**Failed axon connections homolog (CELE_Y48C3A.3) in Caenorhabditis elegans**

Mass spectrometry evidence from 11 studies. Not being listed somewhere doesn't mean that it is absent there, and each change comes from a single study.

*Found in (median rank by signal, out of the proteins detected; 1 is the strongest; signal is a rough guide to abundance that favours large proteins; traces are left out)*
- dauer larva: rank 930 of 3100 (1 study)
- young adult: rank 1700 of 5200 (2 studies, 1600 to 1800)
- intestine: rank 1100 of 2100 (1 study)
- larva: rank 1500 of 3300 (1 study)
- whole animal: rank 2200 of 6000 (1 study)
- whole organism: rank 2400 of 4100 (2 studies, 1900 to 3000)
- whole body: rank 3100 of 5100 (3 studies, 2900 to 3400)

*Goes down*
- L3 larvae (exiting dauer) vs dauer larvae, in whole daf-2(e1370) mutant Caenorhabditis elegans larvae: 2.1-fold (n=3)
- added Sip1 vs no added chaperone, in soluble fraction of lysate from non-synchronized hsp-17 deletion Caenorhabditis elegans heated at 37 °C: 3.2-fold (n=4)

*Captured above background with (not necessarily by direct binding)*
- Sip1 pull-down vs pre-immune serum control, at 20 °C, in antiserum co-immunoprecipitations from lysate of mixed-stage Caenorhabditis elegans worms: quantified only in Sip1 20 °C (n=3)
- Sip1 pull-down vs pre-immune serum control, at 37 °C, in antiserum co-immunoprecipitations from lysate of mixed-stage Caenorhabditis elegans worms: quantified only in Sip1 37 °C (n=3)

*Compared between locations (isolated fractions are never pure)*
- gonad vs intestine, single-worm tissue, in Caenorhabditis elegans: quantified only in intestine, 1 worm (n=6)
- gonad vs intestine, tissue pooled from five worms, in Caenorhabditis elegans: quantified only in intestine, 5 worms (n=4)
- gonad vs intestine, in Caenorhabditis elegans: quantified only in intestine (n=3)